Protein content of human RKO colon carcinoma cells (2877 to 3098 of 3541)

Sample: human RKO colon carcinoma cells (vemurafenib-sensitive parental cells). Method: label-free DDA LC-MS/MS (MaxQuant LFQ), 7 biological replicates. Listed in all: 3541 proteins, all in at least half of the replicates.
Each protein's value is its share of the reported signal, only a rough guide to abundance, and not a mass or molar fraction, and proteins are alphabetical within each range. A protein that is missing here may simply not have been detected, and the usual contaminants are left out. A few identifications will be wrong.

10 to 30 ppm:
ATP-binding cassette sub-family B member 10, mitochondrial (ABCB10); ATP-binding cassette sub-family D member 1 (ABCD1); Lysophosphatidylserine lipase ABHD12 (ABHD12); Beta-centractin (ACTR1B); Acylphosphatase-1 (ACYP1); Disintegrin and metalloproteinase domain-containing protein 9 (ADAM9); ADP-dependent glucokinase (ADPGK); Afadin (AFDN); GTP:AMP phosphotransferase AK3, mitochondrial (AK3); Serine/threonine-protein phosphatase 6 regulatory ankyrin repeat subunit A (ANKRD28); tRNA endonuclease ANKZF1 (ANKZF1); AP-1 complex subunit sigma-1A (AP1S1); Amyloid-beta precursor protein (APP); Brefeldin A-inhibited guanine nucleotide-exchange protein 3 (ARFGEF3); Rho GTPase-activating protein 24 (ARHGAP24); Rho guanine nucleotide exchange factor 28 (ARHGEF28); Rho guanine nucleotide exchange factor 5 (ARHGEF5); Activating signal cointegrator 1 complex subunit 2 (ASCC2); Aurora kinase A (AURKA).
BAG family molecular chaperone regulator 5 (BAG5); Basal cell adhesion molecule (BCAM); Bromodomain-containing protein 3 (BRD3); BRO1 domain-containing protein BROX (BROX); Leydig cell tumor 10 kDa protein homolog (C19orf53); Caspase-2 (CASP2); CD59 glycoprotein (CD59); Cell division cycle protein 23 homolog (CDC23); Serine/threonine-protein kinase MRCK beta (CDC42BPB); CDK5 regulatory subunit-associated protein 3 (CDK5RAP3); Cyclin-dependent kinase 6 (CDK6); Glutathione-specific gamma-glutamylcyclotransferase 2 (CHAC2); Cap-specific mRNA (nucleoside-2'-O-)-methyltransferase 2 (CMTR2); Conserved oligomeric Golgi complex subunit 5 (COG5); DDB1- and CUL4-associated factor 16 (DCAF16); DNA damage-binding protein 2 (DDB2); Differentially expressed in FDCP 6 homolog (DEF6); Deoxyribose-phosphate aldolase (DERA); Dehydrogenase/reductase SDR family member 4 (DHRS4/DHRS4L2/DHRS4L1).
Disco-interacting protein 2 homolog B (DIP2B); DIS3-like exonuclease 1 (DIS3L); DIS3-like exonuclease 2 (DIS3L2); Dynein light chain 1, cytoplasmic (DYNLL1); Nondiscriminating glutamyl-tRNA synthetase EARS2, mitochondrial (EARS2); Elongin-B (ELOB); Erbin (ERBIN); Extended synaptotagmin-2 (ESYT2); Electron transfer flavoprotein-ubiquinone oxidoreductase, mitochondrial (ETFDH); Protein C-ets-1 (ETS1); Exocyst complex component 1 (EXOC1); Fanconi anemia group D2 protein (FANCD2); F-box/WD repeat-containing protein 11 (FBXW11); tRNA (cytidine(32)/guanosine(34)-2'-O)-methyltransferase (FTSJ1); Gamma-aminobutyric acid receptor-associated protein-like 2 (GABARAPL2); UDP-glucose 4-epimerase (GALE); 2-amino-3-ketobutyrate coenzyme A ligase, mitochondrial (GCAT); GEM-interacting protein (GMIP); Golgi SNAP receptor complex member 1 (GOSR1).
Growth factor receptor-bound protein 2 (GRB2); Beta-glucuronidase (GUSB); E3 ubiquitin-protein ligase HERC2 (HERC2); Beta-hexosaminidase subunit alpha (HEXA); Heme oxygenase 2 (HMOX2); 4-hydroxyphenylpyruvate dioxygenase-like protein (HPDL); BLOC-2 complex member HPS6 (HPS6); Inactive hydroxysteroid dehydrogenase-like protein 1 (HSDL1); Interferon-induced protein with tetratricopeptide repeats 5 (IFIT5); Cation-independent mannose-6-phosphate receptor (IGF2R); Interleukin-13 receptor subunit alpha-2 (IL13RA2); Integrator complex subunit 13 (INTS13); Integrator complex subunit 2 (INTS2); Integrator complex subunit 3 (INTS3); Integrator complex subunit 7 (INTS7); Integrator complex subunit 9 (INTS9); Interleukin-1 receptor-associated kinase 1 (IRAK1); Integrin alpha-5 (ITGA5); Inosine triphosphate pyrophosphatase (ITPA).
Protein ITPRID2 (ITPRID2); Jupiter microtubule associated homolog 2 (JPT2); Junctional sarcoplasmic reticulum protein 1 (JSRP1); Kinesin-like protein KIF21A (KIF21A); Kinesin-like protein KIF3A (KIF3A); Kinetochore-associated protein 1 (KNTC1); Keratin, type I cytoskeletal 18 (KRT18); La-related protein 4 (LARP4); Leucyl-cystinyl aminopeptidase (LNPEP); Lysophospholipid acyltransferase 5 (LPCAT3); ADP-ribose glycohydrolase MACROD1 (MACROD1); Mesencephalic astrocyte-derived neurotrophic factor (MANF); Ensconsin (MAP7); Microtubule-associated protein RP/EB family member 2 (MAPRE2); Myristoylated alanine-rich C-kinase substrate (MARCKS); Methyl-CpG-binding domain protein 2 (MBD2); N(6)-adenosine-methyltransferase non-catalytic subunit METTL14 (METTL14); [F-actin]-monooxygenase MICAL2 (MICAL2); Calcium uptake protein 1, mitochondrial (MICU1).
MOB-like protein phocein (MOB4); Molybdenum cofactor sulfurase (MOCOS); Myelin protein zero-like protein 1 (MPZL1); Large ribosomal subunit protein bL28m (MRPL28); Large ribosomal subunit protein bL34m (MRPL34); Small ribosomal subunit protein bS1m (MRPS28); Mitochondrial fission process protein 1 (MTFP1); 5-formyltetrahydrofolate cyclo-ligase (MTHFS); Phosphatidylinositol-3,5-bisphosphate 3-phosphatase MTMR2 (MTMR2); N-alpha-acetyltransferase 16, NatA auxiliary subunit (NAA16); NAD(P)H-hydrate epimerase (NAXE); Nuclear cap-binding protein subunit 3 (NCBP3); Protein NDRG3 (NDRG3); E3 ubiquitin-protein ligase NEDD4-like (NEDD4L); Nuclear envelope integral membrane protein 1 (NEMP1); Na(+)/H(+) exchange regulatory cofactor NHE-RF1 (NHERF1); Na(+)/H(+) exchange regulatory cofactor NHE-RF2 (NHERF2); Nucleolar protein 8 (NOL8); Histone-lysine N-methyltransferase NSD3 (NSD3).
5'(3')-deoxyribonucleotidase, cytosolic type (NT5C); Nuclear valosin-containing protein-like (NVL); Protein odr-4 homolog (ODR4); Oxysterol-binding protein-related protein 11 (OSBPL11); Oxysterol-binding protein-related protein 2 (OSBPL2); Ubiquitin thioesterase otulin (OTULIN); Probable proline--tRNA ligase, mitochondrial (PARS2); Peroxisomal biogenesis factor 3 (PEX3); PHD finger protein 3 (PHF3); GPI-anchor transamidase component PIGT (PIGT); Peptidyl-prolyl cis-trans isomerase NIMA-interacting 4 (PIN4); Phosphatidylinositol 5-phosphate 4-kinase type-2 alpha (PIP4K2A); Phosphatidylinositol 4-phosphate 5-kinase type-1 alpha (PIP5K1A); Plakophilin-3 (PKP3); Podocalyxin (PODXL); Pogo transposable element with ZNF domain (POGZ); DNA polymerase epsilon catalytic subunit A (POLE); DNA-directed RNA polymerase I subunit RPA43 (POLR1F); Ribonuclease P protein subunit p29 (POP4).
Liprin-beta-1 (PPFIBP1); Protein phosphatase 1B (PPM1B); E3 ubiquitin-protein ligase PPP1R11 (PPP1R11); Proline-rich protein PRCC (PRCC); Lysosomal Pro-X carboxypeptidase (PRCP); Serine/threonine-protein kinase D2 (PRKD2); PSME3-interacting protein (PSME3IP1); Tyrosine-protein phosphatase non-receptor type 23 (PTPN23); Tyrosine-protein phosphatase non-receptor type 7 (PTPN7); Ran-binding protein 10 (RANBP10); Rap1 GTPase-GDP dissociation stimulator 1 (RAP1GDS1); RNA-binding protein 33 (RBM33); RNA binding motif protein, X-linked-like-1 (RBMXL1); Required for meiotic nuclear division protein 1 homolog (RMND1); E3 ubiquitin-protein ligase RNF113A (RNF113A); E3 ubiquitin-protein ligase RNF25 (RNF25); Active regulator of SIRT1 (RPS19BP1); Ras-related GTP-binding protein C (RRAGC/RRAGD); NAD(P)H oxidoreductase RTN4IP1, mitochondrial (RTN4IP1).
Scaffold attachment factor B2 (SAFB2); Selenocysteine lyase (SCLY); Protein transport protein Sec61 subunit gamma (SEC61G); Endophilin-B2 (SH3GLB2); Histone RNA hairpin-binding protein (SLBP); Mitochondrial thiamine pyrophosphate carrier (SLC25A19); Mitochondrial carnitine/acylcarnitine carrier protein (SLC25A20); Schlafen family member 5 (SLFN5); Sarcolemmal membrane-associated protein (SLMAP); Smad nuclear-interacting protein 1 (SNIP1); U4/U6.U5 small nuclear ribonucleoprotein 27 kDa protein (SNRNP27); Sorting nexin-12 (SNX12); Sorting nexin-8 (SNX8); Transcription factor Sp1 (SP1); SRSF protein kinase 2 (SRPK2); Alpha-N-acetyl-neuraminyl-2,3-beta-galactosyl-1,3-N-acetyl-galactosaminide alpha-2,6-sialyltransferase (ST6GALNAC4); Serine/threonine-protein kinase 38 (STK38); Striatin (STRN); Syntaxin-5 (STX5).
Transcription elongation factor SPT4 (SUPT4H1); Synaptogyrin-2 (SYNGR2); TBC1 domain family member 9B (TBC1D9B); Transcription elongation factor A protein-like 4 (TCEAL4); Tyrosyl-DNA phosphodiesterase 2 (TDP2); Telomeric repeat-binding factor 2 (TERF2); Dimethyladenosine transferase 1, mitochondrial (TFB1M); Complex I assembly factor TIMMDC1, mitochondrial (TIMMDC1); Transmembrane emp24 domain-containing protein 2 (TMED2); Transmembrane protein 209 (TMEM209); Transmembrane protein 245 (TMEM245); Trinucleotide repeat-containing gene 6B protein (TNRC6B); Torsin-1B (TOR1B); TOX high mobility group box family member 4 (TOX4); Apoptosis-stimulating of p53 protein 2 (TP53BP2); Quinone oxidoreductase PIG3 (TP53I3); Transcription intermediary factor 1-alpha (TRIM24); Testis-specific Y-encoded-like protein 1 (TSPYL1); TELO2-interacting protein 1 homolog (TTI1).
SUMO-conjugating enzyme UBC9 (UBE2I); Ubiquitin conjugation factor E4 B (UBE4B); E3 ubiquitin-protein ligase UBR1 (UBR1); UBX domain-containing protein 6 (UBXN6); Regulator of nonsense transcripts 3B (UPF3B); Ubiquitin carboxyl-terminal hydrolase 3 (USP3); Ubiquitin carboxyl-terminal hydrolase 48 (USP48); Vesicle-associated membrane protein 3 (VAMP3); Vacuolar protein sorting-associated protein 26B (VPS26B); Vacuolar protein-sorting-associated protein 36 (VPS36); Vesicle transport through interaction with t-SNAREs homolog 1B (VTI1B); WASH complex subunit 4 (WASHC4); WD repeat-containing protein 76 (WDR76); Zinc finger CCHC domain-containing protein 9 (ZCCHC9); Zinc finger protein-like 1 (ZFPL1); Zinc finger CCCH-type with G patch domain-containing protein (ZGPAT); Zinc finger protein 24 (ZNF24); Zinc finger protein 280C (ZNF280C); Zinc finger protein 830 (ZNF830).

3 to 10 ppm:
Clathrin light chain A (CLTA); Glutamine synthetase (GLUL); Protein LSM14 homolog B (LSM14B); Mediator of RNA polymerase II transcription subunit 20 (MED20); Double-strand break repair protein MRE11 (MRE11); Palladin (PALLD); Geranylgeranyl transferase type-1 subunit beta (PGGT1B); GDP-fucose protein O-fucosyltransferase 1 (POFUT1); Large ribosomal subunit protein P1 (RPLP1); Serine/threonine-protein kinase 38-like (STK38L); Succinate--CoA ligase [GDP-forming] subunit beta, mitochondrial (SUCLG2); TraB domain-containing protein (TRABD); Ubiquitin carboxyl-terminal hydrolase 19 (USP19).